# Protein abundance in wild-type mouse heart after solvent treatment [1-558 of 2232]

Whole hearts were taken from wild-type mice given the drug solvent. They serve as healthy controls in a study of a tafazzin-deficient mouse model of Barth syndrome, an inherited cardiomyopathy caused by defective maturation of the mitochondrial lipid cardiolipin.

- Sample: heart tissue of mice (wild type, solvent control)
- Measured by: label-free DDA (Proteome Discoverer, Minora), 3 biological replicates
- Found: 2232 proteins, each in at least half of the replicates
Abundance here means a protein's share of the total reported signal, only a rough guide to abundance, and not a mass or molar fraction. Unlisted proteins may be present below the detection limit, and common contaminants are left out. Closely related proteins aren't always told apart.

Myl2 [P51667]: 6.5%; Hbb-bs [A8DUK4]: 6.1%; Alb [P07724]: 5.8%; Myl3 [P09542]: 4.6%; Tnnt2 [P50752]: 3.5%; Hba [P01942]: 3.4%; Tpm1 [P58771]: 2.9%; Ckm [P07310]: 2.4%; Atp5f1b [P56480]: 2.4%; Tnni3 [P48787]: 2.1%; Mb [P04247]: 1.8%; Cox4i1 [P19783]: 1.8%; Myh6 [Q02566]: 1.6%; Atp5f1a [Q03265]: 1.5%; Atp5pd [Q9DCX2]: 1.2%; Ckmt2 [Q6P8J7]: 1%; Des [P31001]: 1%; Cycs [P62897]: 0.99%; Idh3a [Q9D6R2]: 0.89%.
Actn2 [Q9JI91]: 0.8%; Fabp3 [P11404]: 0.74%; Atp2a2 [O55143]: 0.72%; Ttn [A2ASS6]: 0.72%; Idh2 [P54071]: 0.72%; Aco2 [Q99KI0]: 0.67%; Cox5a [P12787]: 0.67%; Hspd1 [P63038]: 0.64%; Hspa5 [P20029]: 0.63%; Ryr2 [E9Q401]: 0.62%; Slc25a4 [P48962]: 0.58%; Mdh2 [P08249]: 0.57%; Uqcrb [Q9D855]: 0.57%; Hspa9 [P38647]: 0.56%; Cox6b1 [P56391]: 0.55%; Sdhb [Q9CQA3]: 0.55%; Sptan1 [P16546]: 0.5%; Etfb [Q9DCW4]: 0.49%; Sod2 [P09671]: 0.41%.
Ahnak [E9Q616]: 0.4%; Acaa2 [Q8BWT1]: 0.37%; Mdh1 [P14152]: 0.36%; Ldb3 [Q9JKS4]: 0.36%; Myoz2 [Q9JJW5]: 0.35%; Atp5po [Q9DB20]: 0.35%; Casq2 [O09161]: 0.34%; Vcl [Q64727]: 0.34%; Tpi1 [P17751]: 0.33%; Cyc1 [Q9D0M3]: 0.32%; Tnnc1 [P19123]: 0.32%; Uqcrc1 [Q9CZ13]: 0.32%; Cd36 [Q08857]: 0.31%; Hadha [Q8BMS1]: 0.31%; Acta2 [P62737]: 0.31%; Cox6c [Q9CPQ1]: 0.31%; Ndufa4 [Q62425]: 0.3%; Atp5f1d [Q9D3D9]: 0.3%; Mtco2 [P00405]: 0.3%.
Got2 [P05202]: 0.3%; Ak1 [Q9R0Y5]: 0.29%; Ndufb10 [Q9DCS9]: 0.29%; Etfa [Q99LC5]: 0.28%; Dld [O08749]: 0.26%; Aldh5a1 [Q8BWF0]: 0.26%; Ndufs8 [Q8K3J1]: 0.26%; Ndufs1 [Q91VD9]: 0.26%; Chchd3 [Q9CRB9]: 0.25%; Mybpc3 [O70468]: 0.25%; Ndufs4 [Q9CXZ1]: 0.25%; Ech1 [O35459]: 0.24%; Acadl [P51174]: 0.24%; Eno3 [P21550]: 0.23%; Uqcrc2 [Q9DB77]: 0.22%; Hadhb [Q99JY0]: 0.22%; Coq9 [Q8K1Z0]: 0.22%; Cox5b [P19536]: 0.21%; Ndrg2 [Q9QYG0]: 0.21%.
Ndufa7 [Q9Z1P6]: 0.2%; Srl [Q7TQ48]: 0.2%; Acadvl [P50544]: 0.19%; Atp5me [Q06185]: 0.19%; Acadm [P45952]: 0.19%; Ldhb [P16125]: 0.19%; Sod1 [P08228]: 0.19%; Cavin1 [O54724]: 0.18%; Cs [Q9CZU6]: 0.18%; Tf [Q921I1]: 0.18%; Pgam2 [O70250]: 0.18%; Sptbn1 [Q62261]: 0.17%; Sdha [Q8K2B3]: 0.17%; Got1 [P05201]: 0.17%; Ndufs5 [Q99LY9]: 0.17%; Slc25a3 [Q8VEM8]: 0.17%; Nnt [Q61941]: 0.16%; Ndufv2 [Q9D6J6]: 0.15%; Apoa1 [Q00623]: 0.15%.
Vim [P20152]: 0.15%; Ndufb8 [Q9D6J5]: 0.15%; Acsl1 [P41216]: 0.15%; Sucla2 [Q9Z2I9]: 0.15%; Atp5f1c [Q91VR2]: 0.15%; Cryab [P23927]: 0.15%; Atp5pb [Q9CQQ7]: 0.14%; Commd2 [Q8BXC6]: 0.14%; Hspe1 [Q64433]: 0.14%; Sh3gl1 [Q62419]: 0.14%; Ndufa8 [Q9DCJ5]: 0.14%; Dlst [Q9D2G2]: 0.14%; Pdhb [Q9D051]: 0.14%; Pdha1 [P35486]: 0.14%; Fh [P97807]: 0.14%; Hpx [Q91X72]: 0.14%; Dlat [Q8BMF4]: 0.14%; Uqcrfs1 [Q9CR68]: 0.13%; Atp1b1 [P14094]: 0.13%.
Crip2 [Q9DCT8]: 0.13%; Immt [Q8CAQ8]: 0.13%; Fhl2 [O70433]: 0.12%; Etfdh [Q921G7]: 0.12%; Ndufa12 [Q7TMF3]: 0.12%; Rps27a [P62983]: 0.12%; Ndufs6 [P52503]: 0.12%; Pdlim5 [Q8CI51]: 0.12%; Acat1 [Q8QZT1]: 0.11%; Vdac1 [Q60932]: 0.11%; Lama2 [Q60675]: 0.11%; Pgk1 [P09411]: 0.11%; Pdhx [Q8BKZ9]: 0.11%; Myom2 [Q14BI5]: 0.11%; Pzp [Q61838]: 0.11%; Naca [P70670]: 0.11%; Gatd3 [Q9D172]: 0.11%; Bsg [P18572]: 0.1%; Hspa8 [P63017]: 0.1%.
Cavin2 [Q63918]: 0.1%; Prdx5 [P99029]: 0.1%; Pdia3 [P27773]: 0.1%; H4c1 [P62806]: 0.1%; Decr1 [Q9CQ62]: 0.099%; Ndufv1 [Q91YT0]: 0.099%; Nebl [Q0II04]: 0.098%; Pebp1 [P70296]: 0.096%; Pygm [Q9WUB3]: 0.095%; Hrc [G5E8J6]: 0.094%; Fth1 [P09528]: 0.093%; Ndufa13 [Q9ERS2]: 0.092%; Anxa6 [P14824]: 0.091%; Hadh [Q61425]: 0.09%; Ndufb7 [Q9CR61]: 0.09%; Aldoa [P05064]: 0.089%; Hspb1 [P14602]: 0.089%; Ndufa5 [Q9CPP6]: 0.087%; Prdx3 [P20108]: 0.085%.
Phb1 [P67778]: 0.085%; Ogdh [Q60597]: 0.083%; Ndufa2 [Q9CQ75]: 0.08%; Ndufs3 [Q9DCT2]: 0.079%; Atp1a1 [Q8VDN2]: 0.079%; Ctnna1 [P26231]: 0.078%; Cisd1 [Q91WS0]: 0.077%; Pkm [P52480]: 0.077%; Lmna [P48678]: 0.077%; Tln1 [P26039]: 0.076%; Hp [Q61646]: 0.076%; Sorbs2 [Q3UTJ2]: 0.076%; Csrp3 [P50462]: 0.075%; Wdr1 [O88342]: 0.074%; Lamc1 [P02468]: 0.074%; Lgals1 [P16045]: 0.072%; Anxa5 [P48036]: 0.071%; Fam162a [Q9D6U8]: 0.069%; Echs1 [Q8BH95]: 0.069%.
Clu [Q06890]: 0.068%; Fabp4 [P04117]: 0.067%; Pakap [O54931]: 0.066%; Hsp90ab1 [P11499]: 0.066%; Myom1 [Q62234]: 0.065%; Mtatp8 [P03930]: 0.065%; Tufm [Q8BFR5]: 0.065%; Ndufs2 [Q91WD5]: 0.064%; Ppp2r1a [Q76MZ3]: 0.064%; Eci1 [P42125]: 0.064%; Stip1 [Q60864]: 0.064%; Canx [P35564]: 0.063%; Ppia [P17742]: 0.063%; Nqo2 [Q9JI75]: 0.063%; Acot9 [Q9R0X4]: 0.062%; Lamb1 [P02469]: 0.061%; Plin4 [O88492]: 0.06%; Prdx1 [P35700]: 0.06%; Prdx2 [Q61171]: 0.06%.
P4hb [P09103]: 0.06%; Ndufb3 [Q9CQZ6]: 0.06%; Ndufa6 [Q9CQZ5]: 0.059%; Prdx6 [O08709]: 0.059%; Ppif [Q99KR7]: 0.058%; Serpina1a [P07758]: 0.058%; Gatc [Q8CBY0]: 0.056%; H2bc7 [P10853]: 0.056%; Idh3b [Q91VA7]: 0.055%; Bag3 [Q9JLV1]: 0.055%; Slc25a11 [Q9CR62]: 0.055%; Ttr [P07309]: 0.054%; Nipsnap2 [O55126]: 0.054%; Trim72 [Q1XH17]: 0.053%; Lum [P51885]: 0.052%; Mug1 [P28665]: 0.052%; Aldh6a1 [Q9EQ20]: 0.051%; Vapb [Q9QY76]: 0.05%; Ivd [Q9JHI5]: 0.05%.
Gsto1 [O09131]: 0.05%; Cdh2 [P15116]: 0.05%; Oxct1 [Q9D0K2]: 0.05%; Nme2 [Q01768]: 0.049%; Uqcrh [P99028]: 0.049%; Gc [P21614]: 0.048%; Tnxb [A0A5F8MPH8]: 0.048%; Uqcrq [Q9CQ69]: 0.048%; Itgb1 [P09055]: 0.047%; Tmod1 [P49813]: 0.047%; Park7 [Q99LX0]: 0.046%; Nexn [Q7TPW1]: 0.046%; Nt5c3a [Q9D020]: 0.046%; Gapdh [P16858]: 0.046%; Cox7a1 [P56392]: 0.045%; Ywhaz [P63101]: 0.045%; Vdac2 [Q60930]: 0.045%; Ppp1r12b [Q8BG95]: 0.045%; Cox6a2 [P43023]: 0.045%.
Hsp90b1 [P08113]: 0.044%; Cpt2 [P52825]: 0.044%; H3-5 [P02301]: 0.043%; Acads [Q07417]: 0.043%; Apoa4 [P06728]: 0.043%; Tagln2 [Q9WVA4]: 0.043%; Plin3 [Q9DBG5]: 0.043%; Serpinc1 [P32261]: 0.042%; Pygb [Q8CI94]: 0.042%; Ndufa10 [Q99LC3]: 0.042%; Ldha [P06151]: 0.042%; Gpi [P06745]: 0.042%; Kng1 [O08677]: 0.042%; Lmnb1 [P14733]: 0.041%; Parva [Q9EPC1]: 0.041%; Atp5mf [P56135]: 0.041%; Acot13 [Q9CQR4]: 0.041%; Ak3 [Q9WTP7]: 0.041%; Ndufb4 [Q9CQC7]: 0.04%.
Ndufb6 [Q3UIU2]: 0.04%; Lrpprc [Q6PB66]: 0.04%; Dmd [P11531]: 0.04%; Cdh13 [Q9WTR5]: 0.04%; Eef1d [P57776]: 0.04%; Map4 [P27546]: 0.04%; Spta1 [P08032]: 0.039%; Ndufa9 [Q9DC69]: 0.039%; Ndufb9 [Q9CQJ8]: 0.039%; Vcp [Q01853]: 0.039%; Ahsg [P29699]: 0.039%; Cpt1b [Q924X2]: 0.038%; Ndufb5 [Q9CQH3]: 0.038%; Slmap [Q3URD3]: 0.038%; Xirp1 [O70373]: 0.037%; Plec [Q9QXS1]: 0.037%; Serpina3k [P07759]: 0.036%; Ndufb11 [O09111]: 0.035%; Suclg1 [Q9WUM5]: 0.035%.
Cav1 [P49817]: 0.034%; Ndufb1 [P0DN34]: 0.034%; Trap1 [Q9CQN1]: 0.034%; Ywhae [P62259]: 0.034%; H1-4 [P43274]: 0.033%; Opa1 [P58281]: 0.033%; Crat [P47934]: 0.033%; Sar1b [Q9CQC9]: 0.032%; Cmya5 [Q70KF4]: 0.032%; Tagln [P37804]: 0.032%; Ncl [P09405]: 0.032%; Aldh2 [P47738]: 0.032%; Idh3g [P70404]: 0.031%; Scp2 [P32020]: 0.031%; Txn [P10639]: 0.031%; Slc25a20 [Q9Z2Z6]: 0.03%; Glo1 [Q9CPU0]: 0.03%; Hibadh [Q99L13]: 0.03%; Fga [E9PV24]: 0.03%.
Slc25a5 [P51881]: 0.03%; Hspg2 [Q05793]: 0.03%; Rps19 [Q9CZX8]: 0.03%; Acss1 [Q99NB1]: 0.03%; Eef2 [P58252]: 0.029%; Pacsin2 [Q9WVE8]: 0.029%; Pgm1 [Q9D0F9]: 0.029%; Ftl1 [P29391]: 0.029%; Apoo [Q9DCZ4]: 0.029%; Ktn1 [Q61595]: 0.029%; Jph2 [Q9ET78]: 0.028%; Tfam [P40630]: 0.027%; Calr [P14211]: 0.027%; C3 [P01027]: 0.027%; Tpt1 [P63028]: 0.027%; Ppa2 [Q91VM9]: 0.027%; Clip1 [Q922J3]: 0.027%; Suclg2 [Q9Z2I8]: 0.027%; Hmgb1 [P63158]: 0.027%.
Eif5a [P63242]: 0.027%; Gstm1 [P10649]: 0.027%; Slc25a12 [Q8BH59]: 0.027%; Lonp1 [Q8CGK3]: 0.027%; Txlnb [Q8VBT1]: 0.027%; Hspb3 [Q9QZ57]: 0.027%; Ndufc2 [Q9CQ54]: 0.026%; H1-0 [P10922]: 0.026%; Serpina1d [Q00897]: 0.026%; Akr1b1 [P45376]: 0.026%; Ywhag [P61982]: 0.026%; Vdac3 [Q60931]: 0.026%; Nt5c3b [Q3UFY7]: 0.026%; Dctn2 [Q99KJ8]: 0.026%; Cacna2d1 [O08532]: 0.026%; Hspb6 [Q5EBG6]: 0.026%; Dag1 [Q62165]: 0.026%; Letm1 [Q9Z2I0]: 0.026%; Tpm4 [Q6IRU2]: 0.025%.
Eci2 [Q9WUR2]: 0.025%; C1qbp [O35658]: 0.025%; Phb2 [O35129]: 0.025%; Serpina1e [Q00898]: 0.025%; Mrpl17 [Q9D8P4]: 0.025%; Nid1 [P10493]: 0.025%; Hspb7 [P35385]: 0.025%; Ak4 [Q9WUR9]: 0.025%; Fkbp3 [Q62446]: 0.024%; Pfkm [P47857]: 0.024%; Bcl2l13 [P59017]: 0.024%; Psmb4 [P99026]: 0.024%; Grpel1 [Q99LP6]: 0.024%; Ndufv3 [Q8BK30]: 0.023%; Ociad1 [Q9CRD0]: 0.023%; Cavin4 [A2AMM0]: 0.023%; Hnrnpa2b1 [O88569]: 0.023%; Atp5f1e [P56382]: 0.023%; Hnrnpk [P61979]: 0.023%.
St13 [Q99L47]: 0.022%; Cav3 [P51637]: 0.022%; Cox7c [P17665]: 0.022%; Psme1 [P97371]: 0.022%; Ctsd [P18242]: 0.022%; Eno1 [P17182]: 0.022%; Serpina1b [P22599]: 0.021%; Atp5mg [Q9CPQ8]: 0.021%; Eef1a2 [P62631]: 0.021%; Calm2 [P0DP27]: 0.021%; Rrbp1 [Q99PL5]: 0.021%; Idh1 [O88844]: 0.021%; Ndufs7 [Q9DC70]: 0.021%; Uqcr10 [Q8R1I1]: 0.021%; Scarb2 [O35114]: 0.02%; Pcca [Q91ZA3]: 0.02%; Kpnb1 [P70168]: 0.02%; Hibch [Q8QZS1]: 0.02%; Coq7 [P97478]: 0.02%.
Samm50 [Q8BGH2]: 0.02%; Reep5 [Q60870]: 0.02%; Bdh1 [Q80XN0]: 0.02%; Anp32a [O35381]: 0.02%; Cstf2 [Q8BIQ5]: 0.02%; Pacsin3 [Q99JB8]: 0.02%; Ckmt1 [P30275]: 0.019%; Ptges3 [Q9R0Q7]: 0.019%; Dcn [P28654]: 0.019%; Art3 [Q8R2G4]: 0.019%; Anp32b [Q9EST5]: 0.019%; Ak2 [Q9WTP6]: 0.019%; Acot2 [Q9QYR9]: 0.019%; Anxa2 [P07356]: 0.019%; Dpep1 [P31428]: 0.019%; Myl6 [Q60605]: 0.019%; Cyb5a [P56395]: 0.018%; Aifm1 [Q9Z0X1]: 0.018%; Kgd4 [Q9CQX8]: 0.018%.
Coq8a [Q60936]: 0.018%; Macrod1 [Q922B1]: 0.018%; Prkar2a [P12367]: 0.018%; Ptges2 [Q8BWM0]: 0.018%; Iscu [Q9D7P6]: 0.018%; Gstm2 [P15626]: 0.018%; Sptb [P15508]: 0.018%; Cald1 [E9QA15]: 0.018%; Psmb5 [O55234]: 0.018%; Rpsa [P14206]: 0.017%; Col6a3 [E9PWQ3]: 0.017%; Ppp1r3a [Q99MR9]: 0.017%; Rps25 [P62852]: 0.017%; Itih4 [A6X935]: 0.017%; Tomm70 [Q9CZW5]: 0.017%; Ogdhl [B2RXT3]: 0.017%; Apoe [P08226]: 0.017%; Tuba4a [P68368]: 0.017%; Cfl1 [P18760]: 0.017%.
Dsg2 [O55111]: 0.017%; Sgcg [P82348]: 0.017%; Ccdc90b [Q8C3X2]: 0.017%; Serbp1 [Q9CY58]: 0.017%; Tcap [O70548]: 0.017%; Hspb8 [Q9JK92]: 0.017%; Col1a1 [P11087]: 0.016%; Aldh4a1 [Q8CHT0]: 0.016%; Gstp1 [P19157]: 0.016%; Gstk1 [Q9DCM2]: 0.016%; Ddt [O35215]: 0.016%; Rab11b [P46638]: 0.016%; Bcap31 [Q61335]: 0.016%; Selenbp1 [P17563]: 0.016%; Ehd4 [Q9EQP2]: 0.016%; Hint2 [Q9D0S9]: 0.016%; Acad12 [D3Z7X0]: 0.016%; Prep [Q9QUR6]: 0.016%; Col1a2 [Q01149]: 0.016%.
Flnc [Q8VHX6]: 0.016%; Hint1 [P70349]: 0.016%; Msrb2 [Q78J03]: 0.015%; Lnpep [Q8C129]: 0.015%; Vapa [Q9WV55]: 0.015%; Rps5 [P97461]: 0.015%; Ndufaf4 [Q9D1H6]: 0.015%; Hsdl2 [Q2TPA8]: 0.015%; Golga4 [Q91VW5]: 0.014%; Cttn [Q60598]: 0.014%; Bcat2 [O35855]: 0.014%; Limch1 [Q3UH68]: 0.014%; Fgb [Q8K0E8]: 0.014%; Ube2l3 [P68037]: 0.014%; Actn4 [P57780]: 0.014%; Gpc1 [Q9QZF2]: 0.014%; Pdlim1 [O70400]: 0.014%; Spr [Q64105]: 0.014%; Eea1 [Q8BL66]: 0.014%.
Hk1 [P17710]: 0.014%; Eef1b [O70251]: 0.014%; Tubb4b [P68372]: 0.014%; Ckap4 [Q8BMK4]: 0.014%; Apoh [Q01339]: 0.014%; Cfl2 [P45591]: 0.013%; Hsd17b10 [O08756]: 0.013%; Tgm2 [P21981]: 0.013%; Vwa8 [Q8CC88]: 0.013%; Slc25a13 [Q9QXX4]: 0.013%; Atp5mj [P56379]: 0.013%; Nap1l4 [Q78ZA7]: 0.013%; Gyg1 [Q9R062]: 0.013%; Glod4 [Q9CPV4]: 0.013%; Zbed5 [B2RPU8]: 0.013%; Calu [O35887]: 0.013%; Apool [Q78IK4]: 0.013%; Mccc1 [Q99MR8]: 0.013%; Ces1c [P23953]: 0.013%.
Ehd2 [Q8BH64]: 0.013%; Elob [P62869]: 0.013%; Hk2 [O08528]: 0.013%; Col15a1 [O35206]: 0.013%; Ephx2 [P34914]: 0.013%; Dhrs4 [Q99LB2]: 0.013%; Synpo [Q8CC35]: 0.013%; Mpc1 [P63030]: 0.013%; Uba1 [Q02053]: 0.013%; Anxa1 [P10107]: 0.013%; Ndufaf2 [Q59J78]: 0.012%; Dnajc15 [Q78YY6]: 0.012%; Cyb5b [Q9CQX2]: 0.012%; Mmab [Q9D273]: 0.012%; Gja1 [P23242]: 0.012%; Lamb2 [Q61292]: 0.012%; Bcam [Q9R069]: 0.012%; Prob1 [A0A087WR45]: 0.012%; Palmd [Q9JHU2]: 0.012%.
Dpysl2 [O08553]: 0.012%; Slc8a1 [P70414]: 0.012%; Nfu1 [Q9QZ23]: 0.012%; Jup [Q02257]: 0.012%; H1-5 [P43276]: 0.012%; Ctsb [P10605]: 0.012%; Hsp90aa1 [P07901]: 0.012%; Cisd2 [Q9CQB5]: 0.012%; Vps25 [Q9CQ80]: 0.012%; Serpina3n [Q91WP6]: 0.012%; Atp5mk [Q78IK2]: 0.011%; Atp1a2 [Q6PIE5]: 0.011%; Entpd1 [P55772]: 0.011%; Smyd1 [P97443]: 0.011%; Tbrg4 [Q91YM4]: 0.011%; Ckb [Q04447]: 0.011%; Lmnb2 [P21619]: 0.011%; Vldlr [P98156]: 0.011%; Hmox2 [O70252]: 0.011%.
F2 [P19221]: 0.011%; Bloc1s1 [O55102]: 0.011%; Rtn4 [Q99P72]: 0.011%; Ube2n [P61089]: 0.011%; Psap [Q61207]: 0.011%; Fabp5 [Q05816]: 0.011%; Psmc3 [O88685]: 0.011%; Pcmt1 [P23506]: 0.011%; Rps12 [P63323]: 0.011%; Clta [O08585]: 0.011%; Sgca [P82350]: 0.011%; Col6a2 [Q02788]: 0.011%; Synpo2 [Q91YE8]: 0.011%; H1-2 [P15864]: 0.01%; Flna [Q8BTM8]: 0.01%; Pdia6 [Q922R8]: 0.01%; Pgam1 [Q9DBJ1]: 0.01%; Pccb [Q99MN9]: 0.01%; Mrrf [Q9D6S7]: 0.01%.
Srsf1 [Q6PDM2]: 0.01%; Cox7a2 [P48771]: 0.01%; Cd151 [O35566]: 0.01%; Pdcd6ip [Q9WU78]: 0.0099%; Dbt [P53395]: 0.0099%; Coa7 [Q921H9]: 0.0099%; Ca2 [P00920]: 0.0099%; Tom1 [O88746]: 0.0099%; Sdhc [Q9CZB0]: 0.0099%; Auh [Q9JLZ3]: 0.0099%; Myh7 [Q91Z83]: 0.0098%; Ehd1 [Q9WVK4]: 0.0098%; Adipoq [Q60994]: 0.0098%; Msn [P26041]: 0.0098%; Rtn3 [Q9ES97]: 0.0098%; Podxl [Q9R0M4]: 0.0097%; Tmem109 [Q3UBX0]: 0.0097%; Ndufab1 [Q9CR21]: 0.0097%; Cast [P51125]: 0.0096%.
Prkcsh [O08795]: 0.0096%; Glud1 [P26443]: 0.0096%; Fam136a [Q9CR98]: 0.0096%; Slirp [Q9D8T7]: 0.0096%; Hspa4 [Q61316]: 0.0095%; Mlip [Q5FW52]: 0.0095%; Clic4 [Q9QYB1]: 0.0095%; Nampt [Q99KQ4]: 0.0094%; Afg3l2 [Q8JZQ2]: 0.0094%; Pgls [Q9CQ60]: 0.0094%; Col6a1 [Q04857]: 0.0094%; Acyp2 [P56375]: 0.0094%; Mtch2 [Q791V5]: 0.0093%; Taldo1 [Q93092]: 0.0093%; Pxn [Q8VI36]: 0.0093%; Psma5 [Q9Z2U1]: 0.0092%; Lap3 [Q9CPY7]: 0.0092%; Rad23b [P54728]: 0.0092%; Prkar1a [Q9DBC7]: 0.0092%.
Psme2 [P97372]: 0.0091%; Mpc2 [Q9D023]: 0.009%; Fdx1 [P46656]: 0.009%; Micos13 [Q8R404]: 0.009%; Cbr1 [P48758]: 0.009%; Glg1 [Q61543]: 0.0089%; Ssbp1 [Q9CYR0]: 0.0089%.

Sarcomeric proteins (Myl2, Myl3, Tnnt2, Tnni3, Myh6) and respiratory-chain and ATP synthase subunits dominate, as expected for a highly oxidative muscle. Haemoglobin and albumin rank near the top because the tissue retains blood.